## Leucine-rich repeat and WD repeat-containing protein 1 (LRWD1), Homo sapiens [Q9UFC0] (entries 1 to 279 of 559)

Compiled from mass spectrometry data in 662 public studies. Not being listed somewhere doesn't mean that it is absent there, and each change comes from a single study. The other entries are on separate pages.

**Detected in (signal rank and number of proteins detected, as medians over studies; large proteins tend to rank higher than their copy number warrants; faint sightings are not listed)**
• testis	no. 570 of 3900 (2 studies, 380 to 750)
• K029A cells	no. 1100 of 6600 (1 study)
• 1321N1 cells	no. 1700 of 11000 (1 study)
• HEK293T cells (Homo sapiens with Severe acute respiratory syndrome coronavirus 2)	no. 1200 of 5200 (1 study)
• HMy2.C1R cells	no. 1600 of 7700 (1 study)
• A2780 cells	no. 1600 of 7300 (3 studies, 1600 to 2100)
• low-grade serous ovarian cancer cells	no. 1100 of 3400 (1 study)
• iPSC-derived cardiomyocytes	no. 1900 of 8600 (2 studies, 1700 to 2000)
• NT2 cells	no. 1700 of 6100 (2 studies, 880 to 2500)
• RPE-1 cells	no. 1500 of 4600 (1 study)
• T-REx-293 cells	no. 1900 of 7100 (2 studies, 1800 to 2000)
• medulloblastoma tumor	no. 2000 of 8300 (1 study)
• D283 Med cells	no. 2200 of 9600 (1 study)
• SNU-C5 cells (Homo sapiens with Escherichia coli)	no. 2200 of 9100 (1 study)
• cultured breast cell line	no. 1900 of 6900 (1 study)
• OV81.2 cells	no. 2000 of 7200 (1 study)
• hESC-derived organoids	no. 2000 of 7200 (1 study)
• colorectal cancer organoids	no. 1900 of 6400 (1 study)
• HCCLM3 cells	no. 1800 of 5800 (1 study)
• NCI-H660 cells	no. 2300 of 9500 (1 study)
• OCI-Ly1 cells	no. 2100 of 7900 (1 study)
• H1299 cells	no. 2100 of 7300 (3 studies, 1300 to 4400)
• T-ALL cells	no. 1700 of 4800 (2 studies, 1200 to 2100)
• naive pluripotent stem cells	no. 1600 of 4300 (1 study)
• NCI-H23 cells	no. 1800 of 5400 (2 studies, 1500 to 2000)
• HEK293 Flp-In cells	no. 2300 of 8400 (1 study)
• CHP-212 cells	no. 1100 of 1900 (1 study)
• KM12 cells	no. 2000 of 6700 (1 study)
• SNU-C5 cells	no. 2200 of 8000 (1 study)
• TEX cells	no. 2100 of 6800 (1 study)
• Flp-In T-REx 293 cells	no. 2300 of 8300 (1 study)
• HUVEC-CS cells	no. 1900 of 5900 (1 study)
• SW1710 cells	no. 1300 of 2500 (1 study)
• glioma stem cells	no. 2100 of 7000 (3 studies, 1400 to 5000)
• trophectoderm-like cells	no. 2400 of 8600 (1 study)
• HL-60 cells	no. 1900 of 5500 (4 studies, 1500 to 3100)
• H1975 cells	no. 1400 of 3000 (1 study)
• SK-MEL-239 cells	no. 1800 of 4700 (1 study)
• CD4+ T cells	no. 2300 of 7700 (2 studies, 2000 to 2500)
• renal proximal tubular epithelial cells (Homo sapiens with BK polyomavirus)	no. 2200 of 7500 (1 study)
• KYSE-270 cells	no. 2300 of 8300 (1 study)
• COR-L24 cells	no. 2400 of 8500 (1 study)
• skin tumor	no. 2100 of 6500 (1 study)
• LN-229 cells	no. 1400 of 2900 (1 study)
• PSN1 cells	no. 2500 of 8900 (1 study)
• VM-Cub-1 cells	no. 1300 of 2400 (1 study)
• NCI-H929 cells	no. 2400 of 8500 (1 study)
• U2OS cells	no. 2100 of 6400 (15 studies, middle half 1900 to 3000)
• Flp-In 293 cells	no. 2300 of 7700 (1 study)
• medulloblastoma	no. 2300 of 7700 (2 studies, 2000 to 2700)
• H441 cells	no. 2400 of 7700 (2 studies, 1800 to 2900)
• memory T cells	no. 2000 of 5500 (1 study)
• SU.86.86 cells	no. 2400 of 7900 (1 study)
• HT-1080 cells	no. 2400 of 8200 (3 studies, 2300 to 2700)
• OV231 cells	no. 2300 of 7200 (1 study)
• Ramos cells	no. 2000 of 5500 (4 studies, 1800 to 3800)
• NALM-6 cells	no. 2400 of 8100 (1 study)
• K562 cells	no. 2100 of 6100 (21 studies, middle half 1800 to 2700)
• renal proximal tubular epithelial cells	no. 2400 of 7500 (1 study)
• OE33 cells	no. 1800 of 4600 (2 studies, 1700 to 2000)
• SCaBER cells	no. 2000 of 5400 (1 study)
• HMC3 cells	no. 2500 of 8100 (2 studies, 2000 to 2900)
• SH-SY5Y cells	no. 2400 of 7500 (13 studies, middle half 2100 to 3000)
• OPM-2 cells	no. 2500 of 8100 (1 study)
• induced pluripotent stem cells	no. 2500 of 7700 (14 studies, middle half 2100 to 3100)
• SW480 cells	no. 2300 of 6900 (7 studies, 1300 to 2800)
• LP-1 cells	no. 2500 of 8100 (1 study)
• MDA-MB-468 cells	no. 2600 of 8800 (2 studies, 2600 to 2700)
• JeKo-1 cells	no. 2100 of 5500 (1 study)
• OVCAR-3 cells	no. 2600 of 8700 (2 studies, 2200 to 3000)
• RD cells	no. 2500 of 7700 (2 studies, 2400 to 2600)
• WaGa cells (Homo sapiens with Merkel cell polyomavirus)	no. 1800 of 4200 (1 study)
• RKO cells	no. 2300 of 6500 (6 studies, 2100 to 3100)
• HEK293 cells	no. 2400 of 6800 (37 studies, middle half 2000 to 2800)
• Caco-2 cells	no. 2400 of 6800 (3 studies, 1600 to 3100)
• H460 cells	no. 2000 of 4800 (2 studies, 1000 to 3000)
• MKL-1 cells (Homo sapiens with Merkel cell polyomavirus)	no. 1800 of 3900 (1 study)
• hTERT RPE-1 cells	no. 2600 of 7800 (2 studies, 2400 to 2800)
• 1411H cells	no. 1400 of 2100 (1 study)
• VL-17A cells	no. 2300 of 6100 (1 study)
• MIA PaCa-2 cells	no. 2300 of 6100 (9 studies, middle half 2100 to 2700)
• MM.1S cells	no. 2300 of 5600 (8 studies, middle half 1900 to 2800)
• urothelial cells (Homo sapiens with BK polyomavirus)	no. 2600 of 7500 (1 study)
• SaOS-2 cells	no. 2500 of 7000 (1 study)
• HCT116 cells	no. 2300 of 5900 (26 studies, middle half 1900 to 2900)
• urothelial cells	no. 2600 of 7500 (1 study)
• Panc-1 cells	no. 2500 of 6600 (5 studies, 2200 to 2600)
• fibroblasts	no. 2600 of 7000 (4 studies, 2300 to 4000)
• LX-2 cells	no. 2600 of 7300 (2 studies, 2500 to 2700)
• embryonic stem cells	no. 2600 of 7200 (5 studies, 2000 to 4100)
• LS1034 cells	no. 2700 of 7900 (1 study)
• Jurkat cells	no. 2500 of 6500 (15 studies, middle half 1900 to 3000)
• NCI-H2030 cells	no. 2300 of 5600 (2 studies, 2200 to 2500)
• QBI-293 cells	no. 2600 of 7000 (1 study)
• NT2-D1 cells	no. 2200 of 4800 (1 study)
• TIG-3 cells	no. 2500 of 6700 (1 study)
• neural progenitor cells	no. 2700 of 7300 (3 studies, 1800 to 3000)
• SUM159PT cells	no. 2500 of 6400 (3 studies, 2100 to 3100)
• cervical squamous cell carcinoma cells	no. 2500 of 6300 (1 study)
• induced neurons	no. 2700 of 7600 (3 studies, 2100 to 4700)
• pluripotent stem cells	no. 2400 of 5600 (1 study)
• SK-MEL-2 cells	no. 2600 of 6600 (1 study)
• MelJuSo cells	no. 2600 of 6700 (1 study)
• Huh7 cells (Homo sapiens with MERS coronavirus)	no. 2600 of 6900 (1 study)
• naive T cells	no. 2300 of 5400 (1 study)
• sperm	no. 2500 of 6300 (2 studies, 1400 to 3700)
• C-28/I2 cells	no. 2000 of 3800 (1 study)
• MO3.13 cells	no. 1600 of 2400 (2 studies, 980 to 2200)
• HT-29 cells	no. 2800 of 7500 (5 studies, 980 to 3500)
• lymphoma cell lines	no. 3100 of 9100 (1 study)
• A375R cells	no. 2400 of 5600 (1 study)
• LM2 cells	no. 2800 of 7400 (1 study)
• A431 cells	no. 2900 of 8000 (2 studies, 1800 to 4000)
• fibroblasts (Homo sapiens with Murine respirovirus)	no. 2800 of 7300 (1 study)
• pancreatic cancer cells	no. 2600 of 6300 (3 studies, 2600 to 3000)
• MEL202 R625G-DEG cells	no. 2900 of 7900 (1 study)
• iPS cells	no. 2200 of 4300 (3 studies, 1900 to 2500)
• prostate cancer cells	no. 3000 of 8400 (2 studies, 2600 to 3400)
• brain microvascular endothelial cells	no. 2400 of 5300 (1 study)
• SW1463 cells	no. 3100 of 8600 (1 study)
• ACH-3P cells	no. 1700 of 2600 (1 study)
• A375 cells	no. 2600 of 6200 (9 studies, middle half 2300 to 2800)
• A673 cells	no. 2600 of 5900 (2 studies, 1400 to 3700)
• Huh7 cells	no. 2900 of 7500 (8 studies, middle half 2600 to 3000)
• HEK293T cells	no. 2500 of 5700 (34 studies, middle half 2000 to 2800)
• A549 cells (Homo sapiens with Influenza A virus)	no. 3100 of 8800 (2 studies, 3000 to 3200)
• JJN-3 cells	no. 3100 of 8400 (1 study)
• fibroblasts (Homo sapiens with Human betaherpesvirus 5)	no. 2800 of 6900 (1 study)
• RC-K8 cells	no. 3000 of 7800 (1 study)
• SK-N-BE(2)-C cells	no. 2300 of 4700 (1 study)
• THP-1 macrophages	no. 2700 of 6300 (2 studies, 1400 to 4000)
• iPSC-derived neurons	no. 2900 of 7500 (4 studies, 2700 to 3900)
• QH cells	no. 2000 of 3500 (1 study)
• 293T cells (Homo sapiens with Severe acute respiratory syndrome coronavirus 2)	no. 3000 of 7600 (1 study)
• SK-MEL-28 cells	no. 3500 of 11000 (1 study)
• MCF-7 cells	no. 2800 of 6500 (18 studies, middle half 2400 to 2900)
• 293T cells	no. 3000 of 7600 (1 study)
• AC16 cells	no. 2800 of 6500 (2 studies, 2500 to 3000)
• Merkel cell carcinoma xenograft tumor (Homo sapiens with Mus musculus)	no. 3600 of 11000 (1 study)
• iPSC-derived astrocytes	no. 2900 of 6800 (2 studies, 1300 to 4400)
• A549 cells (Homo sapiens with Simian adenovirus Y25 with Severe acute respiratory syndrome coronavirus 2)	no. 2800 of 6400 (1 study)
• N/TERT-1 keratinocytes	no. 2900 of 6900 (1 study)
• PEO1 cells	no. 2800 of 6300 (1 study)
• PeTa cells	no. 2100 of 3700 (1 study)
• iPSC-derived cardiac cells	no. 2900 of 6800 (1 study)
• AsPC-1 cells	no. 2600 of 5300 (2 studies, 2400 to 2800)
• CD34+ hematopoietic stem/progenitor cells	no. 2900 of 7000 (1 study)
• imBMEP-A cells	no. 2100 of 3500 (1 study)
• HAP1 cells	no. 3000 of 7100 (11 studies, middle half 2600 to 3300)
• UM-UC-3 cells	no. 2300 of 4100 (2 studies, 1500 to 3000)
• IGROV1 cells	no. 2500 of 5200 (1 study)
• UT-7 cells	no. 2700 of 5900 (1 study)
• cultured cancer cells	no. 3200 of 8300 (1 study)
• MEG-01 cells	no. 3000 of 7300 (2 studies, 2200 to 3900)
• Calu-3 cells (Homo sapiens with Severe acute respiratory syndrome coronavirus 2)	no. 3100 of 7400 (4 studies, 2700 to 4000)
• ES-2 cells	no. 2500 of 4800 (1 study)
• cerebral organoids	no. 2800 of 6100 (4 studies, 2500 to 3900)
• embryoid bodies	no. 3000 of 7200 (1 study)
• HepG2 cells	no. 3000 of 7000 (16 studies, middle half 2700 to 3600)
• SNU-387 cells	no. 2800 of 6300 (2 studies, 1700 to 4000)
• LUHMES cells	no. 2500 of 4700 (2 studies, 2300 to 2600)
• SW620 cells	no. 2900 of 6700 (4 studies, 1700 to 4400)
• iPSC-derived neuronal cells	no. 3100 of 7600 (1 study)
• SW480 and SW620 cells	no. 2200 of 3700 (1 study)
• 22Rv1 cells	no. 2700 of 5600 (6 studies, 1800 to 3600)
• MOLT-4 cells	no. 2700 of 5600 (2 studies, 2600 to 2800)
• cancer cell lines	no. 3000 of 6900 (2 studies, 2700 to 3300)
• MCF7 and T47D cells	no. 3100 of 7400 (1 study)
• Huh7 cells (Homo sapiens with Severe acute respiratory syndrome coronavirus 2)	no. 2800 of 5900 (2 studies, 2700 to 2900)
• epithelial cells	no. 1900 of 2900 (1 study)
• OCI-AML2 cells	no. 2700 of 5200 (2 studies, 2000 to 3300)
• BeWo b30 cells	no. 2300 of 4000 (1 study)
• DLD-1 cells	no. 3200 of 7800 (4 studies, 1800 to 4200)
• A549 cells (Homo sapiens with Human adenovirus C serotype 5)	no. 2800 of 5600 (1 study)
• NB4 cells	no. 2600 of 4900 (2 studies, 2400 to 2800)
• NCI-H1568 cells	no. 3100 of 7200 (1 study)
• PC-3 cells	no. 3100 of 6900 (7 studies, 2300 to 4500)
• THP-1 cells	no. 2800 of 5500 (10 studies, middle half 2200 to 3400)
• iPSC-derived midbrain progenitor cells	no. 3000 of 6700 (1 study)
• fibroblasts (Homo sapiens with human cytomegalovirus)	no. 3000 of 6600 (1 study)
• LPS141 cells	no. 3000 of 6600 (1 study)
• BT-474 cells	no. 3300 of 8000 (2 studies, 3200 to 3400)
• A-498 cells	no. 3200 of 7400 (1 study)
• OVSAHO cells	no. 2600 of 5000 (1 study)
• neural stem cells	no. 3500 of 8400 (2 studies, 2700 to 4200)
• dermal microvascular endothelial cells	no. 3100 of 6700 (2 studies, 2200 to 3900)
• 451Lu cells	no. 2400 of 4000 (1 study)
• double-positive cells	no. 2900 of 5800 (1 study)
• glioblastoma cells	no. 3100 of 6800 (4 studies, 1700 to 6900)
• NLF cells	no. 2300 of 3600 (1 study)
• HSC-6 cells	no. 2200 of 3200 (1 study)
• SK-N-BE(2) cells (Homo sapiens with Human alphaherpesvirus 3)	no. 2900 of 5600 (1 study)
• Kasumi-1 cells	no. 2600 of 4500 (3 studies, 2300 to 2800)
• Huh1 cells	no. 2900 of 5900 (2 studies, 2400 to 3400)
• NIH:OVCAR-3 cells	no. 2700 of 4900 (1 study)
• gastric cancer cell lines	no. 3300 of 7500 (1 study)
• IMR-32 cells	no. 2200 of 3200 (1 study)
• TT cells	no. 3500 of 8100 (1 study)
• neurons	no. 2900 of 5800 (1 study)
• A549 cells	no. 3200 of 6700 (22 studies, middle half 2800 to 3700)
• DU145 cells	no. 3100 of 6200 (2 studies, 2800 to 3300)
• urothelial tumor cells	no. 2400 of 3700 (1 study)
• H9 embryonic stem cells	no. 2600 of 4600 (1 study)
• EA.hy926 cells	no. 3500 of 7900 (2 studies, 2900 to 4000)
• SCC-25 cells	no. 2200 of 3300 (1 study)
• SEM cells	no. 3500 of 8100 (1 study)
• DKFZ-BT40 cells	no. 2900 of 5600 (1 study)
• RPMI-8226 cells	no. 3100 of 6200 (2 studies, 2400 to 3700)
• iPSC-derived podocytes	no. 2300 of 3400 (1 study)
• LM3 cells	no. 2800 of 5300 (1 study)
• brain organoids (Homo sapiens with Oropouche virus)	no. 2800 of 5200 (1 study)
• Calu-3 cells	no. 3400 of 7400 (2 studies, 2800 to 4000)
• U251 cells	no. 3200 of 6600 (2 studies, 3100 to 3300)
• NB1 cells	no. 3600 of 8300 (2 studies, 3200 to 4000)
• MD55A3 cells	no. 3400 of 7700 (1 study)
• ERα-CALUX cells	no. 2700 of 4700 (1 study)
• colorectal tumor	no. 3500 of 8000 (2 studies, 1700 to 5400)
• KURAMOCHI cells	no. 2800 of 5100 (1 study)
• Hep3B2.1-7 cells	no. 3200 of 6600 (1 study)
• MOLM-13 cells	no. 3000 of 5800 (3 studies, 2500 to 3300)
• tumor pericytes	no. 3000 of 5600 (1 study)
• AGS cells	no. 2900 of 5300 (3 studies, 2800 to 3300)
• RH36 cells	no. 2600 of 4300 (1 study)
• SK-MEL-147 cells	no. 3500 of 8000 (1 study)
• colon cancer cells	no. 3100 of 6100 (1 study)
• JHOC-5 cells	no. 3300 of 6900 (2 studies, 2800 to 3800)
• diffuse intrinsic pontine glioma cells	no. 2300 of 3300 (1 study)
• luminal progenitor cells	no. 3100 of 5800 (1 study)
• MDA-MB-231 cells	no. 3200 of 6200 (17 studies, middle half 2600 to 3700)
• A431/CCKBR cells	no. 2400 of 3500 (1 study)
• SNU-423 cells	no. 3300 of 6600 (1 study)
• lentoid bodies	no. 3800 of 8700 (1 study)
• U937 cells	no. 3200 of 6100 (4 studies, 2600 to 3800)
• KG-1 cells	no. 3200 of 6000 (1 study)
• Hs 578T cells	no. 3000 of 5600 (2 studies, 2700 to 3400)
• Huh7 cells (Homo sapiens with SARS coronavirus)	no. 3300 of 6500 (1 study)
• cortical organoids	no. 3200 of 6100 (1 study)
• HaCaT cells	no. 3400 of 7100 (4 studies, 2500 to 3900)
• A1847 cells	no. 2700 of 4400 (1 study)
• ChiPS4 cells	no. 2500 of 3900 (1 study)
• A549-ACE2 cells (Homo sapiens with Severe acute respiratory syndrome-related coronavirus)	no. 3100 of 5700 (1 study)
• SK-N-SH cells (Homo sapiens with Severe acute respiratory syndrome coronavirus 2)	no. 2800 of 4600 (1 study)
• H4 cells	no. 3000 of 5100 (1 study)
• SK-N-BE(2) cells	no. 3300 of 6600 (2 studies, 3200 to 3500)
• HEL92.1.7 cells	no. 3200 of 5800 (1 study)
• LS180 cells	no. 4300 of 11000 (1 study)
• RCC4 cells	no. 3300 of 6300 (1 study)
• LNCaP cells	no. 3600 of 7600 (2 studies, 3500 to 3700)
• GAMG cells	no. 3500 of 7000 (2 studies, 3000 to 3900)
• CCRF-CEM cells	no. 2500 of 3600 (1 study)
• HUVEC	no. 3800 of 8500 (3 studies, 3800 to 4700)
• NCI-H1975 cells	no. 3700 of 7900 (1 study)
• BE(2)-C cells	no. 3600 of 7400 (1 study)
• giant cell tumor of bone cells	no. 3500 of 7000 (1 study)
• OVCAR-8 cells	no. 3300 of 6300 (2 studies, 2900 to 3800)
• A549-hACE2 cells (Homo sapiens with Severe acute respiratory syndrome coronavirus 2)	no. 3400 of 6700 (1 study)
• KBM-7 cells	no. 3600 of 7500 (1 study)
• HPAF-II cells	no. 2900 of 4900 (1 study)
• U-87 MG cells	no. 3700 of 7900 (2 studies, 2500 to 5000)
• SW1990 cells	no. 3500 of 7000 (1 study)
• breast tumor	no. 2900 of 4600 (1 study)
• melanoma cells	no. 3600 of 7400 (1 study)
• mammary xenograft tumor (Homo sapiens with Mus musculus)	no. 3800 of 8100 (1 study)
• Ewing sarcoma xenograft tumors (Homo sapiens with Mus musculus)	no. 3200 of 5600 (1 study)
• SCC13 cells	no. 2800 of 4400 (1 study)
• A549-hACE2 cells	no. 3500 of 6700 (1 study)
• HepAD38 cells	no. 2800 of 4400 (1 study)
• prostate cancer organoids	no. 3600 of 7100 (1 study)
• 143B cells	no. 2900 of 4500 (1 study)
• RS4;11 cells	no. 3200 of 5800 (1 study)
• T2 cells	no. 2900 of 4700 (1 study)
• Mono-Mac-6 cells	no. 3300 of 6000 (1 study)
• HFFF-TERT fibroblasts (Homo sapiens with Human betaherpesvirus 5)	no. 3600 of 7000 (2 studies, 3200 to 4000)
• iPSC-derived retinal pigment epithelium	no. 3700 of 7600 (1 study)
• urothelial tumoroids	no. 2600 of 3800 (1 study)
• lung adenocarcinoma cells	no. 3600 of 7100 (2 studies, 1800 to 5400)
• KCNR cells	no. 4000 of 8700 (1 study)
• U1 cells (Homo sapiens with Human immunodeficiency virus 1)	no. 3500 of 6400 (1 study)
• MV4-11 cells	no. 3600 of 7000 (4 studies, 3500 to 4100)